# Macaca fascicularis STXBP1 – Syntaxin binding protein 1

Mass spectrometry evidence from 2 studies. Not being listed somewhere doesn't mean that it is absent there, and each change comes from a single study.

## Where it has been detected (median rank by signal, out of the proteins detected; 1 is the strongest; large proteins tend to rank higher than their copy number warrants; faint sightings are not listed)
* cerebral cortex [rank 13 of 5300 (1 study)]
* spinal cord [rank 100 of 5200 (1 study)]

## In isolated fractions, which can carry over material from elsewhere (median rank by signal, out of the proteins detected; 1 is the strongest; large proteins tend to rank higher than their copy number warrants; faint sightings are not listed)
* cerebral cortex, synaptosomes [rank 13 of 7900 (1 study)]